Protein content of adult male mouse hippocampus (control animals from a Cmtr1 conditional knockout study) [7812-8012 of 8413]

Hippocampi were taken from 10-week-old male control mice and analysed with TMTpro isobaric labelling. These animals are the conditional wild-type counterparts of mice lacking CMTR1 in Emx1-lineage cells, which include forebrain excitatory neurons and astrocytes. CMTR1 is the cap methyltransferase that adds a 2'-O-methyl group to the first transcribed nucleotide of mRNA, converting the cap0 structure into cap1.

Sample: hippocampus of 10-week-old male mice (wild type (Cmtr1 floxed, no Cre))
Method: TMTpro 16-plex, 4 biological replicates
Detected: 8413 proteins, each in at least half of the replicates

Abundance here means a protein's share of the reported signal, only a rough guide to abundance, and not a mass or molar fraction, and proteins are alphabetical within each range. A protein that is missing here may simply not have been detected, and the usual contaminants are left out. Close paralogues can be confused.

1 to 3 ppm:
Gene	Accession
3110082I17Rik	A0A0G2JEY4
Abhd13	Q80UX8
Adgrf5	A0A286YDT5
Adra2a	Q01338
Akr1b8	P45377
Alyref2	G3X9I4
Ankzf1	Q80UU1
Arfrp1	Q8BXL7
Arl4c	P61208
Atp12a	Q9Z1W8
Atp4a	Q64436
Bcl10	Q9Z0H7
Bcl9l	Q67FY2
Bdnf	P21237
Bok	O35425
Brix1	Q9DCA5
C8a	A2A998
C9	P06683
Caln1	Q9JJG7
Camkmt	Q3U2J5
Casc3	Q8K3W3
Cbfa2t2	F6WYU8
Ccnb2	P30276
Ccp110	Q7TSH4
Cdc123	Q8CII2
Cdkn2c	Q60772
Ceacam20	Q9D2Z1
Cerk	Q8K4Q7
Cfap300	Q8CC70
Chd6	A3KFM7
Cib1	Q9Z0F4
Cnot6l	Q8VEG6
Col23a1	Q8K4G2
Col6a3	A0A087WS16
Commd6	Q3V4B5
Cpn2	Q9DBB9
Crocc2	F6XLV1
Cwf19l2	Q8BG79
Cyp2u1	Q9CX98
Dab1	P97318
Dennd2a	Q8C4S8
Dera	Q91YP3
Dgat1	Q9Z2A7
Dhx35	Q8K1G9
Dhx37	Q6NZL1
Dicer1	F8VQ54
Dnajc15	Q78YY6
Dnajc18	Q9CZJ9
Dnal4	Q8CDT8
Dock8	Q8C147
Dtx1	Q61010
Dusp14	Q9JLY7
Dusp19	Q99N12
Eapp	Q5BU09
Ebf1	Q07802
Edrf1	Q6GQV7
Efhd1	Q9D4J1
Efna3	O08545
Eya3	Q6P4T3
Fam20b	Q8VCS3
Fam78b	F6ZXE6
Fbxo30	Q8BJL1
Fbxo33	Q8VE08
Fbxo46	Q8BG80
Fcgr1	P26151
Fgd2	Q8BY35
Frzb	P97401
Galns	Q571E4
Galnt1	O08912
Gjb1	P28230
Glt1d1	A4FUP9
Gpr161	A0A140T8Q9
Gsdmd	Q9D8T2
Hcls1	P49710
Hdac10	Q6P3E7
Hectd2	B2RPZ5
Higd1a	A0A1L1ST61
Hpgds	Q9JHF7
Idua	Q8BMG0
Ifrd1	E9PVS0
Insyn1	Q8CD60
Irak1	B1AUW8
Ivns1abp	Q920Q8
Kctd17	F7C1U0
Khdc4	Q3TCX3
Klf13	Q9JJZ6
Klhl2	Q8JZP3
Kti12	Q9D1R2
Laptm4a	Q60961
Lhfpl2	Q8BGA2
Lingo2	Q3URE9
Lrfn3	Q8BLY3
Lsm3	P62311
Lzts2	Q91YU6
Mak16	Q8BGS0
Man2a1	P27046
Map3k11	Q80XI6
Mapkapk3	Q3UMW7
Med13	Q5SWW4
Med8	Q9D7W5
Mlh1	Q9JK91
Mrpl20	V9GXI7
Myo9b	E9QKV6
Nab1	Q61122
Ndufaf6	A2AIL4
Nepro	Q8R2U2
Nhej1	Q3KNJ2
Nkapd1	D3YWF5
Noc3l	Q8VI84
Npas3	A0A1Y7VJG5
Parvg	Q9ERD8
Pcdhgb1	Q91XX8
Pcdhgb2	Q91XX7
Pcsk1	P63239
Pdzd2	E9Q1M1
Pex11b	Q9Z210
Phf6	Q9D4J7
Plpp1	Q61469
Pold3	A0A140LHY7
Polg	P54099
Polr2j	Q6PI63
Polr3gl	D3YXS1
Pomk	Q3TUA9
Prdm10	A0A1L1SRM4
Prmt2	Q3UID4
Ptgs2	Q05769
Q9CRC3	Q9CRC3
Rab28	Q99KL7
Rab3il1	D3YZ86
Rab40c	Q8VHQ4
Rab43	Q8CG50
Ramac	Q9CQY2
Rasl11b	Q922H7
Raver2	Q7TPD6
Rbl2	A0A1B0GRM0
Rcan2	Q9JHG2
Reep6	Q9JM62
Rhbdd2	Q8VEK2
Ripk1	Q60855
Rpia	P47968
Samd12	Q0VE29
Samd8	Q9DA37
Sdad1	A0A0J9YV20
Sergef	Q80YD6
Sh3bgr	E9Q2Q9
Sh3rf3	Q8C120
Shb	Q6PD21
Siah1a	P61092
Sirt6	P59941
Ski	Q60698
Slc24a3	Q99PD7
Slc6a20a	E9Q0H0
Slc7a6	Q8BGK6
Slc9a9	Q8BZ00
Spice1	Q8C804
Srf	Q9JM73
St3gal4	A0A1L1SR32
St8sia1	Q64687
Sulf2	Q8CFG0
Tatdn2	B7ZNL9
Tbc1d2b	Q3U0J8
Tbxas1	F6SG79
Tm7sf2	Q71KT5
Tmem147	Q9CQG6
Tmem151a	Q6GQT5
Tmem161b	Q8C2L6
Tmem184b	A0A2I3BQI5
Tmem260	Q8BMD6
Tmem263	Q9DAM7
Tmem59	Q9QY73
Tmtc1	Q3UV71
Tnrc6a	Q3UHK8
Tnrc6c	Q3UHC0
Traf3ip1	A0A087WQD8
Tram1	Q91V04
Trmt112	Q9DCG9
Trmt9b	Q80WQ4
Trpm6	A0A494B9V5
Tspan5	P62080
Ttc14	A0A0G2JE97
Ttc17	E9PVB5
Tubg2	Q8VCK3
Ube2v1	Q9CZY3
Ube2w	Q8VDW4
Ugdh	O70475
Ugt1a6	Q64435
Unc93b1	E9PYK0
Uqcc4	Q6RUT7
Usp16	Q99LG0
Utp4	Q8R2N2
Vps13b	Q80TY5
Vwa1	Q8R2Z5
Vwa5b1	A9Z1V5
Vwa5b2	E0CZ01
Wdr53	Q9DB94
Wwp2	Q9DBH0
Yju2	Q9D6J3
Zbtb21	E9Q3R9
Zdhhc6	Q9CPV7
Zfp663	Q6NXM6
Znf263	Q8CF60